# Oryza sativa OsJ_16640 – DUF3700 domain-containing protein [A0A8J8YMQ7]

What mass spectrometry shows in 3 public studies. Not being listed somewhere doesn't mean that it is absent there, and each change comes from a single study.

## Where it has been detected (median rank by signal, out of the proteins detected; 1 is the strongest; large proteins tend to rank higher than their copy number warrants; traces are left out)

* cultured cells; no. 260 of 1900 (1 study)
* seed; no. 940 of 6000 (1 study)
* leaf; no. 1600 of 7700 (2 studies, 1000 to 2100)